## TG 18:0_42:11

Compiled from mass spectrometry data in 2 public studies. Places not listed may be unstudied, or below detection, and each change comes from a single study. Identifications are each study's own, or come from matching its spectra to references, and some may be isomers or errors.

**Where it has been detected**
liver tumor (Mus musculus)  1 study

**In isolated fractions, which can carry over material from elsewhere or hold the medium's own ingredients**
SH-SY5Y cells, endolysosomes (Homo sapiens)  1 study

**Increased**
liver of adult male C57BL/6N mice | high fat diet vs control diet, both PBS injected | 7.4× (n=4)